TARS2 (Threonyl-tRNA synthetase 2, mitochondrial) in Chlorocebus sabaeus

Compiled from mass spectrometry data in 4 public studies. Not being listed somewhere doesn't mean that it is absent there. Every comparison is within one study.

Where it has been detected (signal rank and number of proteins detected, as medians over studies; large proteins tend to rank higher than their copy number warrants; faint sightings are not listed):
  COS-7 cells: #1400 of 7900 (1 study)
  Vero E6 cells: #1300 of 5100 (2 studies, 520 to 2100)
  Vero E6 cells (Chlorocebus sabaeus with Severe acute respiratory syndrome coronavirus 2): #2300 of 4400 (3 studies, 570 to 2500)